Cavia porcellus NDUFS3 (Complex1_30kDa domain-containing protein)

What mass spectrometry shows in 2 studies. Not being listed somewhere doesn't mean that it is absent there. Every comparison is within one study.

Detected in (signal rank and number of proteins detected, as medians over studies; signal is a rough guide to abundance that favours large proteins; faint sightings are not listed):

- cochlea | #330 of 1300 (1 study)
- retina | #940 of 6600 (1 study)
- choroid | #1300 of 6700 (1 study)
- sclera | #1800 of 6100 (1 study)